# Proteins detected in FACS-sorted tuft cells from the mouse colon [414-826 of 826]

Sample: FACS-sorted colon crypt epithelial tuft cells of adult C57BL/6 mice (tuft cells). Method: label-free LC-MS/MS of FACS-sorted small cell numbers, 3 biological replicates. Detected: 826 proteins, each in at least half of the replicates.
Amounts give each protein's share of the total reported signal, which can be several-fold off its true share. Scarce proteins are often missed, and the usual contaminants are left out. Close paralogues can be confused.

rank	symbol	share (%)
414	Cdc42	0.026
415	Hdgf	0.026
416	Bsg	0.026
417	Nherf1	0.026
418	Tuba4a	0.026
419	Atp5pb	0.026
420	Hdlbp	0.026
421	Efhd2	0.026
422	Srsf6	0.026
423	Eprs1	0.026
424	Cox6b1	0.025
425	Lta4h	0.025
426	Psmc4	0.025
427	Dlst	0.025
428	Snd1	0.025
429	Nedd8	0.025
430	Sh2d7	0.024
431	Pdhb	0.024
432	Ndufa8	0.024
433	Capza2	0.024
434	Acot7	0.024
435	Stmn1	0.024
436	Vav1	0.024
437	Ddost	0.024
438	Bpgm	0.024
439	Srrm2	0.024
440	Fus	0.024
441	Matr3	0.024
442	Hnrnpd	0.023
443	Decr1	0.023
444	Dhx15	0.023
445	Ywhag	0.023
446	Sh3bgrl3	0.023
447	Dpp3	0.023
448	Rab14	0.023
449	Rcc2	0.023
450	Mmut	0.023
451	Rpl21	0.022
452	Eif4a3	0.022
453	Rpl27a	0.022
454	Rtcb	0.022
455	Rab6a/Rab6b	0.022
456	ACOC_MOUSE	0.022
457	Atp5mf	0.022
458	Rbm14	0.022
459	Rpl28	0.022
460	Rbm3	0.022
461	Fau	0.022
462	Myl12b	0.022
463	Kif5b	0.021
464	Vcl	0.021
465	Ssb	0.021
466	PCTL_MOUSE	0.021
467	Muc13	0.021
468	Stip1	0.021
469	Rps25	0.021
470	Rps26	0.021
471	Flna	0.021
472	Ech1	0.021
473	Srsf2	0.021
474	Cycs	0.021
475	Mapk1	0.021
476	Rpl19	0.021
477	Chchd3	0.021
478	Echs1	0.021
479	Psmb4	0.02
480	Pklr	0.02
481	Eif4h	0.02
482	Psmb5	0.02
483	Rps12	0.02
484	Ruvbl2	0.02
485	Fubp1	0.02
486	Prpf19	0.02
487	Actr3	0.02
488	Capza1	0.02
489	Cstb	0.02
490	Sucla2	0.02
491	Rps24	0.019
492	UD17C_MOUSE	0.019
493	Ndufb4	0.019
494	Fkbp1a	0.019
495	Cyb5r3	0.019
496	Psmd7	0.019
497	Ddb1	0.019
498	Me2	0.019
499	Ndufv3	0.019
500	Acadl	0.019
501	Eif1/Eif1b	0.019
502	Rpl35	0.019
503	Eif4b	0.019
504	Rab2a/Rab2b	0.019
505	Maoa	0.018
506	Eif2s3x	0.018
507	Anp32a	0.018
508	Rap1b/Rap1a	0.018
509	Caprin1	0.018
510	Hint2	0.018
511	Dync1i2	0.018
512	Mlec	0.018
513	Tpm4	0.017
514	Raly	0.017
515	Eif4g1	0.017
516	Rps23	0.017
517	Mapre1	0.017
518	Bcl2l14	0.017
519	Eif3i	0.017
520	G3bp1	0.017
521	Pak2	0.017
522	Wars1	0.017
523	Actr2	0.017
524	Rpl24	0.017
525	Gpx2	0.017
526	Spr	0.017
527	Hsd17b4	0.017
528	Hmga1	0.016
529	Nt5c	0.016
530	Uggt1	0.016
531	Tmed10	0.016
532	Cpne3	0.016
533	Cotl1	0.016
534	Myo6	0.016
535	Pafah1b3	0.016
536	Ddt	0.016
537	Cyb5b	0.016
538	Lbr	0.016
539	Gfpt1	0.016
540	Ak3	0.016
541	Pfkl	0.016
542	Copb1	0.016
543	Ddx1	0.016
544	Unc80	0.015
545	Psma4	0.015
546	Blvrb	0.015
547	Eif3a	0.015
548	Mcm3	0.015
549	Ndufs6	0.015
550	Impa1	0.015
551	Banf1	0.015
552	Erap1	0.015
553	Pgrmc1	0.015
554	Cttn	0.015
555	Snrpb/Snrpn	0.015
556	Gale	0.015
557	Usp5	0.015
558	Gng12	0.015
559	Ccar2	0.015
560	Mydgf	0.015
561	Cct7	0.015
562	Ndufs3	0.014
563	Gpa33	0.014
564	Aldh9a1	0.014
565	FAM120A	0.014
566	Skap2	0.014
567	Psmc2	0.014
568	Purb	0.014
569	Fam3d	0.014
570	Rpl38	0.014
571	Coro1b	0.014
572	Glod4	0.014
573	NLTP_MOUSE	0.014
574	Txnrd1	0.014
575	Eif3c	0.014
576	Nasp	0.014
577	Pdlim5	0.013
578	Cgn	0.013
579	Copz1	0.013
580	Itgb1	0.013
581	Rnh1	0.013
582	Sord	0.013
583	Psmd11	0.013
584	Mat2a	0.013
585	Itgb4	0.013
586	Dpysl3	0.013
587	Lad1	0.013
588	Tmod3	0.013
589	Gfus	0.013
590	Rbm39	0.013
591	Srsf10	0.013
592	Atp6v1a	0.013
593	Pa2g4	0.013
594	Apex1	0.013
595	Hyou1	0.013
596	Pnp	0.013
597	Shmt1	0.012
598	Ewsr1	0.012
599	Farsa	0.012
600	Myo1d	0.012
601	Btf3	0.012
602	Rad23b	0.012
603	Vapb	0.012
604	Tcof1	0.012
605	Rpl35a	0.012
606	Arpc3	0.012
607	Ilf2	0.012
608	Cat	0.012
609	Ppp1ca	0.012
610	Mecr	0.012
611	Pycard	0.012
612	Ndufb10	0.012
613	Mrpl12	0.012
614	Cdc37	0.012
615	Capzb	0.012
616	Ube2v1	0.012
617	Capn1	0.012
618	Nop56	0.012
619	Pdha1	0.012
620	Eftud2	0.011
621	Erlin2	0.011
622	Rnpep	0.011
623	Marcksl1	0.011
624	Krt20	0.011
625	Hnrnpul2	0.011
626	Ctsd	0.011
627	Sec31a	0.011
628	Trap1	0.011
629	Sec61b	0.011
630	Eif3f	0.011
631	Snrpe	0.011
632	Gatd3	0.011
633	Api5	0.011
634	Pc	0.011
635	Rpl30	0.011
636	Sf3b1	0.011
637	Vamp3	0.011
638	G6pdx	0.011
639	Ndufa5	0.011
640	Serpinb6	0.011
641	Cenpv	0.011
642	Tpt1	0.011
643	Pura	0.011
644	Prpsap1	0.011
645	Arpc1b	0.011
646	Anxa5	0.011
647	Txndc5	0.011
648	Psmc1	0.011
649	Atp5if1	0.01
650	Dctn2	0.01
651	Akr1b8	0.01
652	Ppif	0.01
653	Otc	0.01
654	Lrpprc	0.01
655	Rpl18a	0.0099
656	Epb41l2	0.0097
657	Ndufa10	0.0097
658	Pgm2	0.0097
659	Ndufa9	0.0097
660	Kgd4	0.0097
661	Eif1ax/Eif1a	0.0096
662	Ahcyl2	0.0096
663	Chmp4b	0.0094
664	Ndrg1	0.0094
665	Tubb2a	0.0093
666	Alox5	0.0093
667	Npepps	0.0093
668	Pfkp	0.0092
669	Rab5c	0.0092
670	Camk2d	0.0091
671	Rps6ka1	0.009
672	Rac1	0.009
673	Srsf5	0.009
674	Ndufv1	0.009
675	Cps1	0.0089
676	Tpm1	0.0089
677	Dynlrb1	0.0089
678	Uqcrq	0.0088
679	Otub1	0.0088
680	Ptbp3	0.0088
681	Sod2	0.0087
682	Asah1	0.0087
683	Copg1	0.0086
684	Ndufa2	0.0085
685	Tars1	0.0085
686	Isoc1	0.0085
687	Luc7l2	0.0085
688	Lonp1	0.0085
689	Rbbp7	0.0084
690	Dnaja1	0.0084
691	Txnl1	0.0084
692	St13	0.0083
693	Rbm25	0.0083
694	Actr1a	0.0082
695	Nudc	0.0082
696	Hsd17b8	0.0082
697	PAIRB_MOUSE	0.0081
698	Iars2	0.0081
699	S100a10	0.0081
700	Ola1	0.008
701	Arhgap1	0.0079
702	Pdcd4	0.0079
703	Psmd3	0.0079
704	Hdac1	0.0079
705	Isyna1	0.0078
706	Itga6	0.0077
707	Glrx	0.0077
708	Pcca	0.0077
709	Ap1b1	0.0076
710	Dnpep	0.0076
711	Pycr3	0.0076
712	Prpf8	0.0076
713	Sh3bgrl	0.0075
714	Cbx1	0.0075
715	Cltb	0.0074
716	Snrpg	0.0074
717	Paics	0.0074
718	Copb2	0.0074
719	Septin7	0.0074
720	Hsd17b11	0.0073
721	Acaa1a/Acaa1b	0.0073
722	Rtn4	0.0073
723	Mcm4	0.0073
724	Acin1	0.0073
725	Myo18a	0.0071
726	Adsl	0.0071
727	Cndp2	0.007
728	Bax	0.0069
729	Rhog	0.0069
730	Srrt	0.0069
731	Thrap3	0.0069
732	Prkar2a	0.0069
733	Apool	0.0068
734	Snrpa1	0.0068
735	Snrnp70	0.0068
736	Clmn	0.0068
737	Ndufs2	0.0068
738	Ighg/Ighg2a	0.0068
739	Anxa7	0.0067
740	Suox	0.0067
741	Cnpy2	0.0067
742	Psmc5	0.0067
743	Afdn	0.0066
744	Plekha6	0.0066
745	CES1F_MOUSE	0.0066
746	Psme1	0.0065
747	APEH_MOUSE	0.0065
748	Dazap1	0.0065
749	Pmpca	0.0065
750	Cryl1	0.0064
751	Ftl1	0.0064
752	Ugp2	0.0064
753	Dnm2	0.0064
754	Uso1	0.0064
755	Aldh1l1	0.0063
756	Farsb	0.0062
757	Pmm2	0.0062
758	Abcc3	0.0061
759	Mtpn	0.0061
760	Pdia5	0.0061
761	Galk1	0.0059
762	Nucks1	0.0058
763	Sf3b5	0.0058
764	Pitrm1	0.0057
765	Snu13	0.0057
766	Abce1	0.0056
767	Ddi2	0.0056
768	Lsm8	0.0056
769	Psmb2	0.0055
770	Ranbp1	0.0055
771	Ubap2l	0.0055
772	Fkbp2	0.0055
773	Chd4	0.0054
774	Rhoa/Rhoc	0.0054
775	Marcks	0.0054
776	Csk	0.0054
777	Mcm7	0.0053
778	Msra	0.0053
779	Ap1m2	0.0052
780	Muc2	0.0052
781	Arglu1	0.0052
782	Pccb	0.0051
783	Snx5	0.0051
784	Ilf3	0.0051
785	Fam234a	0.0051
786	Ubtf	0.0051
787	Clpp	0.005
788	Ndufc2	0.0049
789	Tpr	0.0049
790	Alb	0.0049
791	Map4	0.0049
792	Ctbp1	0.0049
793	Akr7a2	0.0048
794	Pstpip2	0.0048
795	Hspa4l	0.0047
796	Lman1	0.0047
797	Hcfc1	0.0047
798	Dnm1l	0.0046
799	Rab25	0.0045
800	Dnajb11	0.0045
801	Slc25a24	0.0045
802	Sf3b4	0.0045
803	Napa	0.0043
804	Nsf	0.0043
805	Vps35	0.0042
806	Eif2a	0.0042
807	Papss2	0.0042
808	Tfam	0.0041
809	Cstf2	0.0041
810	Smu1	0.004
811	Hsph1	0.004
812	Heph	0.004
813	Pdap1	0.0039
814	Poldip3	0.0038
815	Rps27l	0.0038
816	Khdrbs1	0.0038
817	Rsl1d1	0.0037
818	Mybbp1a	0.0037
819	Prrc2a	0.003
820	Lpp	0.0029
821	Gpd1l	0.0028
822	Lsm3	0.0027
823	Guk1	0.0026
824	Acot8	0.0025
825	Elob	0.0024
826	Pdcd5	0.002